**CHLRE_09g386750v5 – Histidine kinase/HSP90-like ATPase domain-containing protein, Chlamydomonas reinhardtii**

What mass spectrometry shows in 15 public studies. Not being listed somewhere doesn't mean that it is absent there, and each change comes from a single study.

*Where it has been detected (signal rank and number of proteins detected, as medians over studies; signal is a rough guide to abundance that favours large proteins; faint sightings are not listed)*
- cultured cells: rank 130 of 2600 (12 studies, middle half 78 to 220)

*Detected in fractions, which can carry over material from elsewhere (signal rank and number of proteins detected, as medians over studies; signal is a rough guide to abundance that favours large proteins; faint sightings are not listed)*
- cultured cells, membranes: rank 34 of 1800 (1 study)
- cultured cells, thylakoids: rank 92 of 2200 (1 study)
- cilia: rank 150 of 1100 (1 study)
- thylakoids, BN-PAGE gel region: rank 150 of 820 (1 study)